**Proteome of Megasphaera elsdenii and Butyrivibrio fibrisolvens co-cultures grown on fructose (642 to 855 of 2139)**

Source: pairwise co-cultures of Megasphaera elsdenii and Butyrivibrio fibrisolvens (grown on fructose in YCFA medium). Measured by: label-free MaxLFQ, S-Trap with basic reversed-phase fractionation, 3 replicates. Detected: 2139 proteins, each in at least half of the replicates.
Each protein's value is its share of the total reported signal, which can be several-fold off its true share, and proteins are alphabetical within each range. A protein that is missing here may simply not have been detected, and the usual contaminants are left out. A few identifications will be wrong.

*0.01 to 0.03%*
Id	Description	Organism
AVO73481.1	flavodoxin family protein	Megasphaera elsdenii
AVO73514.1	histidine triad nucleotide-binding protein	Megasphaera elsdenii
AVO73559.1	PLP-dependent aminotransferase family protein	Megasphaera elsdenii
AVO73567.1	transcription termination/antitermination protein NusA	Megasphaera elsdenii
AVO73568.1	ribosome maturation factor RimP	Megasphaera elsdenii
AVO73602.1	type III-A CRISPR-associated RAMP protein Csm3	Megasphaera elsdenii
AVO73670.1	L-lactate dehydrogenase	Megasphaera elsdenii
AVO73682.1	glutamine-hydrolyzing GMP synthase	Megasphaera elsdenii
AVO73709.1	pyruvate carboxylase	Megasphaera elsdenii
AVO73826.1	hypoxanthine phosphoribosyltransferase	Megasphaera elsdenii
AVO73841.1	RnfABCDGE type electron transport complex subunit D	Megasphaera elsdenii
AVO73883.1	UDP-glucose 4-epimerase GalE	Megasphaera elsdenii
AVO73950.1	bifunctional UDP-N-acetylglucosamine diphosphorylase/glucosamine-1-phosphate N-acetyltransferase GlmU	Megasphaera elsdenii
AVO73961.1	chorismate synthase	Megasphaera elsdenii
AVO74050.1	hypothetical protein C6362_03295	Megasphaera elsdenii
AVO74061.1	methionine--tRNA ligase	Megasphaera elsdenii
AVO74086.1	phosphopyruvate hydratase	Megasphaera elsdenii
AVO74091.1	aminopeptidase	Megasphaera elsdenii
AVO74171.1	protein jag	Megasphaera elsdenii
AVO74182.1	basic amino acid ABC transporter substrate-binding protein	Megasphaera elsdenii
AVO74198.1	sporulation protein	Megasphaera elsdenii
AVO74211.1	hydroxyacid dehydrogenase	Megasphaera elsdenii
AVO74231.1	phosphoribosylformylglycinamidine synthase	Megasphaera elsdenii
AVO74338.1	adenylosuccinate lyase	Megasphaera elsdenii
AVO74340.1	thioredoxin	Megasphaera elsdenii
AVO74367.1	FAD-binding oxidoreductase	Megasphaera elsdenii
AVO74377.1	diguanylate cyclase	Megasphaera elsdenii
AVO74379.1	bifunctional hydroxymethylpyrimidine kinase/phosphomethylpyrimidine kinase	Megasphaera elsdenii
AVO74381.1	RNase J family beta-CASP ribonuclease	Megasphaera elsdenii
AVO74422.1	50S ribosomal protein L3	Megasphaera elsdenii
AVO74430.1	50S ribosomal protein L29	Megasphaera elsdenii
AVO74431.1	30S ribosomal protein S17	Megasphaera elsdenii
AVO74435.1	30S ribosomal protein S14	Megasphaera elsdenii
AVO74466.1	nucleotide sugar dehydrogenase	Megasphaera elsdenii
AVO74484.1	orotidine-5'-phosphate decarboxylase	Megasphaera elsdenii
AVO74488.1	aspartate carbamoyltransferase catalytic subunit	Megasphaera elsdenii
AVO74522.1	Rrf2 family transcriptional regulator	Megasphaera elsdenii
AVO74533.1	4Fe-4S dicluster domain-containing protein	Megasphaera elsdenii
AVO74561.1	UDP-3-O-(3-hydroxymyristoyl)glucosamine N-acyltransferase	Megasphaera elsdenii
AVO74583.1	ribosome biogenesis GTPase Der	Megasphaera elsdenii
AVO74593.1	ACT domain-containing protein	Megasphaera elsdenii
AVO74629.1	MogA/MoaB family molybdenum cofactor biosynthesis protein	Megasphaera elsdenii
AVO74638.1	transcription antitermination factor NusB	Megasphaera elsdenii
AVO74648.1	4-hydroxy-tetrahydrodipicolinate reductase	Megasphaera elsdenii
AVO74773.1	purine-nucleoside phosphorylase	Megasphaera elsdenii
AVO74790.1	D-alanine--D-alanine ligase	Megasphaera elsdenii
AVO74799.1	hypothetical protein C6362_07570	Megasphaera elsdenii
AVO74813.1	alanine--tRNA ligase	Megasphaera elsdenii
AVO74825.1	tryptophan--tRNA ligase	Megasphaera elsdenii
AVO74871.1	sulfurtransferase-like selenium metabolism protein YedF	Megasphaera elsdenii
AVO74885.1	nickel-dependent lactate racemase	Megasphaera elsdenii
AVO74907.1	peptide chain release factor 1	Megasphaera elsdenii
AVO74929.1	isoleucine--tRNA ligase	Megasphaera elsdenii
AVO74940.1	NADP-dependent malic enzyme	Megasphaera elsdenii
AVO74976.1	signal recognition particle-docking protein FtsY	Megasphaera elsdenii
AVO74981.1	efflux RND transporter periplasmic adaptor subunit	Megasphaera elsdenii
AVO75058.1	aspartate--tRNA ligase	Megasphaera elsdenii
AVO75099.1	type I-C CRISPR-associated protein Cas7/Csd2	Megasphaera elsdenii
AVO75191.1	ATP synthase F0 subunit B	Megasphaera elsdenii
AVO75192.1	ATP synthase F1 subunit delta	Megasphaera elsdenii
AVO75197.1	glycine--tRNA ligase subunit alpha	Megasphaera elsdenii
AVO75198.1	glycine--tRNA ligase subunit beta	Megasphaera elsdenii
AVO75199.1	hypothetical protein C6362_09745	Megasphaera elsdenii
AVO75200.1	50S ribosomal protein L19	Megasphaera elsdenii
AVO75218.1	6-phosphofructokinase	Megasphaera elsdenii
AVO75220.1	amino acid ABC transporter ATP-binding protein	Megasphaera elsdenii
AVO75253.1	formate--tetrahydrofolate ligase	Megasphaera elsdenii
AVO75299.1	hypothetical protein C6362_10285	Megasphaera elsdenii
AVO75303.1	hypothetical protein C6362_10305	Megasphaera elsdenii
AVO75307.1	adenosylmethionine decarboxylase	Megasphaera elsdenii
AVO75320.1	bifunctional phosphopantothenoylcysteine decarboxylase/phosphopantothenate--cysteine ligase CoaBC	Megasphaera elsdenii
AVO75331.1	ribulose-phosphate 3-epimerase	Megasphaera elsdenii
AVO75348.1	adenosylhomocysteinase	Megasphaera elsdenii
AVO75351.1	peptidase M48	Megasphaera elsdenii
AVO75436.1	phosphoribosylamine--glycine ligase	Megasphaera elsdenii
AVO75479.1	threonine synthase	Megasphaera elsdenii
AVO75531.1	ATP-dependent protease subunit HslV	Megasphaera elsdenii
AVO75538.1	ATP-dependent helicase	Megasphaera elsdenii
AVO75553.1	outer membrane insertion signal	Megasphaera elsdenii
CCC72309.1	putative arabinose 5-phosphate isomerase	Megasphaera elsdenii
CCC74192.1	glucose-1-phosphate adenylyltransferase	Megasphaera elsdenii
SHH02117.1	hypothetical protein SAMN02745229_00015	Butyrivibrio fibrisolvens
SHH02883.1	acetolactate synthase, large subunit	Butyrivibrio fibrisolvens
SHH03162.1	chorismate synthase	Butyrivibrio fibrisolvens
SHH03747.1	Formate-tetrahydrofolate ligase	Butyrivibrio fibrisolvens
SHH06230.1	peroxiredoxin Q/BCP	Butyrivibrio fibrisolvens
SHH12823.1	oligopeptide transport system permease protein	Butyrivibrio fibrisolvens
SHH12883.1	oligoendopeptidase F	Butyrivibrio fibrisolvens
SHH13204.1	transcription termination factor Rho	Butyrivibrio fibrisolvens
SHH41388.1	hypothetical protein SAMN02745229_00381	Butyrivibrio fibrisolvens
SHH42765.1	ACT domain-containing protein	Butyrivibrio fibrisolvens
SHH43070.1	NAD+ synthase	Butyrivibrio fibrisolvens
SHH47765.1	fused signal recognition particle receptor	Butyrivibrio fibrisolvens
SHH48798.1	GTP-binding protein	Butyrivibrio fibrisolvens
SHH52618.1	transcriptional regulator, DeoR family	Butyrivibrio fibrisolvens
SHH54367.1	MraZ protein	Butyrivibrio fibrisolvens
SHH56267.1	tripartite ATP-independent transporter solute receptor, DctP family	Butyrivibrio fibrisolvens
SHH58513.1	beta-glucosidase	Butyrivibrio fibrisolvens
SHH66576.1	4-deoxy-L-threo-5-hexosulose-uronate ketol-isomerase	Butyrivibrio fibrisolvens
SHH68137.1	DNA-binding transcriptional regulator, Lrp family	Butyrivibrio fibrisolvens
SHH70451.1	L-ribulose-5-phosphate 4-epimerase	Butyrivibrio fibrisolvens
SHH70477.1	Sugar (pentulose or hexulose) kinase	Butyrivibrio fibrisolvens
SHH82476.1	DNA-binding transcriptional regulator, MocR family, contains an aminotransferase domain	Butyrivibrio fibrisolvens
SHH82920.1	anthranilate synthase component 1	Butyrivibrio fibrisolvens
SHH84454.1	ADP-ribose pyrophosphatase YjhB, NUDIX family	Butyrivibrio fibrisolvens
SHH87810.1	tyrosyl-tRNA synthetase	Butyrivibrio fibrisolvens
SHH88305.1	methyl-accepting chemotaxis protein	Butyrivibrio fibrisolvens
SHH88629.1	peptidase T	Butyrivibrio fibrisolvens
SHH88914.1	methylglyoxal synthase	Butyrivibrio fibrisolvens
SHH94227.1	tryptophanyl-tRNA synthetase	Butyrivibrio fibrisolvens
SHH94278.1	hypothetical protein SAMN02745229_01261	Butyrivibrio fibrisolvens
SHI03632.1	UDP-N-acetylglucosamine 4-epimerase	Butyrivibrio fibrisolvens
SHI03706.1	UDP-N-acetyl-D-galactosamine dehydrogenase	Butyrivibrio fibrisolvens
SHI04327.1	glucose-1-phosphate adenylyltransferase	Butyrivibrio fibrisolvens
SHI04428.1	ribose-phosphate pyrophosphokinase	Butyrivibrio fibrisolvens
SHI04531.1	uracil phosphoribosyltransferase	Butyrivibrio fibrisolvens
SHI05075.1	NAD-dependent deacetylase	Butyrivibrio fibrisolvens
SHI10804.1	glucosamine--fructose-6-phosphate aminotransferase (isomerizing)	Butyrivibrio fibrisolvens
SHI10847.1	Threonine dehydrogenase	Butyrivibrio fibrisolvens
SHI11229.1	molecular chaperone HtpG	Butyrivibrio fibrisolvens
SHI11301.1	adenylosuccinate lyase	Butyrivibrio fibrisolvens
SHI11792.1	RNA polymerase primary sigma factor	Butyrivibrio fibrisolvens
SHI11929.1	histidyl-tRNA synthetase	Butyrivibrio fibrisolvens
SHI11967.1	protein of unknown function	Butyrivibrio fibrisolvens
SHI12876.1	ech hydrogenase subunit C	Butyrivibrio fibrisolvens
SHI12899.1	ech hydrogenase subunit E	Butyrivibrio fibrisolvens
SHI15803.1	hypothetical protein SAMN02745229_01746	Butyrivibrio fibrisolvens
SHI17585.1	tRNA threonylcarbamoyladenosine biosynthesis protein TsaE	Butyrivibrio fibrisolvens
SHI18521.1	FKBP-type peptidyl-prolyl cis-trans isomerase 2	Butyrivibrio fibrisolvens
SHI18631.1	GTP cyclohydrolase I	Butyrivibrio fibrisolvens
SHI19994.1	glucuronate isomerase	Butyrivibrio fibrisolvens
SHI20021.1	branched-chain amino acid transport system ATP-binding protein	Butyrivibrio fibrisolvens
SHI20055.1	UDP-N-acetylmuramoyl-tripeptide--D-alanyl-D-alanine ligase	Butyrivibrio fibrisolvens
SHI20366.1	GDP-L-fucose synthase	Butyrivibrio fibrisolvens
SHI20431.1	flagellar operon protein TIGR03826	Butyrivibrio fibrisolvens
SHI20810.1	hypothetical protein SAMN02745229_02092	Butyrivibrio fibrisolvens
SHI21789.1	GDSL-like Lipase/Acylhydrolase family protein	Butyrivibrio fibrisolvens
SHI22195.1	L-ascorbate metabolism protein UlaG, beta-lactamase superfamily	Butyrivibrio fibrisolvens
SHI22842.1	3-isopropylmalate/(R)-2-methylmalate dehydratase small subunit	Butyrivibrio fibrisolvens
SHI23010.1	cell division protein ZapA	Butyrivibrio fibrisolvens
SHI23198.1	ATP phosphoribosyltransferase regulatory subunit	Butyrivibrio fibrisolvens
SHI23329.1	GTP-binding protein	Butyrivibrio fibrisolvens
SHI23363.1	ribosome-associated protein	Butyrivibrio fibrisolvens
SHI24346.1	malate dehydrogenase (oxaloacetate-decarboxylating)	Butyrivibrio fibrisolvens
SHI24356.1	isocitrate dehydrogenase (NADP)	Butyrivibrio fibrisolvens
SHI24461.1	indolepyruvate ferredoxin oxidoreductase beta subunit	Butyrivibrio fibrisolvens
SHI24512.1	phenylalanyl-tRNA synthetase, alpha subunit	Butyrivibrio fibrisolvens
SHI25225.1	arginyl-tRNA synthetase	Butyrivibrio fibrisolvens
SHI25359.1	23S rRNA (guanosine2251-2'-O)-methyltransferase	Butyrivibrio fibrisolvens
SHI25410.1	EDD domain protein, DegV family	Butyrivibrio fibrisolvens
SHI25453.1	glutamate N-acetyltransferase	Butyrivibrio fibrisolvens
SHI25488.1	DNA-binding response regulator, OmpR family, contains REC and winged-helix (wHTH) domain	Butyrivibrio fibrisolvens
SHI26302.1	hypothetical protein SAMN02745229_02553	Butyrivibrio fibrisolvens
SHI26885.1	peptide chain release factor 2	Butyrivibrio fibrisolvens
SHI26907.1	preprotein translocase subunit SecE	Butyrivibrio fibrisolvens
SHI27793.1	aspartate-ammonia ligase	Butyrivibrio fibrisolvens
SHI27824.1	Protein of unknown function	Butyrivibrio fibrisolvens
SHI28057.1	Macrophage migration inhibitory factor (MIF)	Butyrivibrio fibrisolvens
SHI28085.1	IMP cyclohydrolase	Butyrivibrio fibrisolvens
SHI28465.1	UDP-galactopyranose mutase	Butyrivibrio fibrisolvens
SHI28531.1	anti-sigma-28 factor, FlgM family	Butyrivibrio fibrisolvens
SHI28575.1	pyruvate formate lyase activating enzyme	Butyrivibrio fibrisolvens
SHI28593.1	ATPase family associated with various cellular activities (AAA)	Butyrivibrio fibrisolvens
SHI28908.1	hypothetical protein SAMN02745229_02806	Butyrivibrio fibrisolvens
SHI29284.1	prolyl-tRNA synthetase	Butyrivibrio fibrisolvens
SHI29656.1	transcription elongation factor GreA	Butyrivibrio fibrisolvens
SHI31071.1	dTDP-4-amino-4,6-dideoxygalactose transaminase	Butyrivibrio fibrisolvens
SHI31365.1	GDSL-like Lipase/Acylhydrolase	Butyrivibrio fibrisolvens
SHI31646.1	UDP-4-amino-4,6-dideoxy-N-acetyl-beta-L-altrosamine transaminase	Butyrivibrio fibrisolvens
SHI35158.1	hypothetical protein SAMN02745229_02948	Butyrivibrio fibrisolvens
SHI38394.1	ABC-type glycerol-3-phosphate transport system, substrate-binding protein	Butyrivibrio fibrisolvens
SHI38613.1	haloacid dehalogenase-like hydrolase	Butyrivibrio fibrisolvens
SHI38796.1	dihydrofolate reductase	Butyrivibrio fibrisolvens
SHI39295.1	methionyl-tRNA synthetase	Butyrivibrio fibrisolvens
SHI39633.1	methylenetetrahydrofolate dehydrogenase (NADP+) / methenyltetrahydrofolate cyclohydrolase	Butyrivibrio fibrisolvens
SHI42405.1	endo-1,4-beta-xylanase	Butyrivibrio fibrisolvens
SHI43585.1	aconitate hydratase	Butyrivibrio fibrisolvens
SHI43864.1	dihydroorotate dehydrogenase electron transfer subunit	Butyrivibrio fibrisolvens
SHI45658.1	TIGR01440 family protein	Butyrivibrio fibrisolvens
SHI45841.1	hypothetical protein SAMN02745229_03113	Butyrivibrio fibrisolvens
SHI46494.1	5-(carboxyamino)imidazole ribonucleotide mutase	Butyrivibrio fibrisolvens
SHI46663.1	Uncharacterized conserved protein YgiM, contains N-terminal SH3 domain, DUF1202 family	Butyrivibrio fibrisolvens
SHI47148.1	putative hydrolase of the HAD superfamily	Butyrivibrio fibrisolvens
SHI47346.1	carbamoyl-phosphate synthase small subunit	Butyrivibrio fibrisolvens
SHI48752.1	Protein of unknown function	Butyrivibrio fibrisolvens
SHI52903.1	beta-glucosidase	Butyrivibrio fibrisolvens
SHI53408.1	F-type H+-transporting ATPase subunit b	Butyrivibrio fibrisolvens
SHI56684.1	chromosome partitioning protein, ParB family	Butyrivibrio fibrisolvens
SHI62467.1	transcriptional regulator, HxlR family	Butyrivibrio fibrisolvens
SHI67305.1	Protein of unknown function	Butyrivibrio fibrisolvens
SHI69501.1	SCP-2 sterol transfer family protein	Butyrivibrio fibrisolvens
SHI71090.1	carboxypeptidase Taq	Butyrivibrio fibrisolvens
SHI72678.1	two-component system, chemotaxis family, response regulator CheY	Butyrivibrio fibrisolvens
SHI77702.1	zinc-ribbon domain-containing protein	Butyrivibrio fibrisolvens
SHI80164.1	ABC-2 type transport system ATP-binding protein	Butyrivibrio fibrisolvens
SHI80579.1	phosphoserine phosphatase	Butyrivibrio fibrisolvens
SHI82196.1	ribose transport system substrate-binding protein	Butyrivibrio fibrisolvens
SHI85400.1	Putative negative regulator of RcsB-dependent stress response	Butyrivibrio fibrisolvens
SHI90143.1	peptide deformylase	Butyrivibrio fibrisolvens
SHI90332.1	protein phosphatase	Butyrivibrio fibrisolvens
SHI91511.1	Putative TM nitroreductase	Butyrivibrio fibrisolvens
SHI92452.1	hypothetical protein SAMN02745229_03847	Butyrivibrio fibrisolvens
SHI93370.1	alpha-N-arabinofuranosidase	Butyrivibrio fibrisolvens
SHI93694.1	hypothetical protein SAMN02745229_03863	Butyrivibrio fibrisolvens
SHI94966.1	hypothetical protein SAMN02745229_03882	Butyrivibrio fibrisolvens
SHI98010.1	phosphoglucosamine mutase	Butyrivibrio fibrisolvens
SHJ06878.1	Acetyltransferase (GNAT) family protein	Butyrivibrio fibrisolvens
SHJ07141.1	TIGR00266 family protein	Butyrivibrio fibrisolvens
SHJ09866.1	exodeoxyribonuclease-3	Butyrivibrio fibrisolvens
WP_014015659.1	NADH:flavin oxidoreductase	Megasphaera elsdenii
WP_014015863.1	class II fructose-bisphosphatase	Megasphaera elsdenii
WP_014016167.1	alpha/beta fold hydrolase	Megasphaera elsdenii
WP_014016597.1	NADH:flavin oxidoreductase	Megasphaera elsdenii
WP_014017159.1	aminotransferase class I/II-fold pyridoxal phosphate-dependent enzyme	Megasphaera elsdenii